**Homo sapiens ENDOV, Endonuclease V**

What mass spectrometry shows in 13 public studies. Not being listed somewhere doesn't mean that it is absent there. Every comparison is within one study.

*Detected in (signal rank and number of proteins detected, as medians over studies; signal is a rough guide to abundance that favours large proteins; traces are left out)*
U2OS cells; no. 5200 of 8700 (1 study)
SW480 cells; no. 5600 of 8500 (1 study)

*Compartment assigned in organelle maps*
cytosol; NCI-H727 cells

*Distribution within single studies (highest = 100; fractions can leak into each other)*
MDA-MB-157 cells 100, T47D cells 79, HCC1419 cells 74, MCF7 cells 56, down to CAL-51 cells 30
MDA-MB-468 cells 100, MDA-MB-231 cells 66, HCC1937 cells 47, HCC1599 cells 42, down to SUM185PE cells 25

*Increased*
human SW1222 colorectal cancer cells | hypoxia vs normoxia, both at pH 6.4 | 2.4-fold (n=3)

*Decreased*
migrasomes purified from human 786-O renal carcinoma cells | ITM2B knockdown vs control | 1.5-fold (n=3)
proliferative early-passage human IMR90 lung fibroblasts | DMAG-17 (3 days) vs untreated | quantified only in untreated (n=3)
human MCF7 breast cancer cells | long-term estrogen-deprived (LTED) vs parental, both serum-starved and unstimulated | quantified only in parental 0 min (n=3)
human MCF7 breast cancer cells | tamoxifen-resistant (TAMR) vs parental, both serum-starved and unstimulated | quantified only in parental 0 min (n=3)
human PSN1 pancreatic cancer cells | JNJ-64619178 plus indisulam (96 h) vs DMSO | 2.2-fold (n=8)

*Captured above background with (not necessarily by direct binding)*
anti-FLAG pull-downs from human 293 cells transfected with FLAG-AK2 vs anti-FLAG pull-downs from human 293 cells transfected with empty vector | FLAG-AK2 pull-down vs empty vector pull-down, both SDA crosslinked in cells | 5.7-fold (n=3)

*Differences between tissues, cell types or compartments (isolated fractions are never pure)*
Homo sapiens CD4+ T cells | nucleus vs cytosol, resting cells | 2-fold lower (n=3)
Homo sapiens CD4+ T cells | membrane/organelle fraction vs cytosol, resting cells | 2.1-fold lower (n=3)

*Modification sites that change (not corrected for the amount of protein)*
S261 phosphorylation (Q8N8Q3): human cardiac myocytes (HCM) in culture | 10% serum (10 min) vs untreated | 5.5-fold lower (n=4)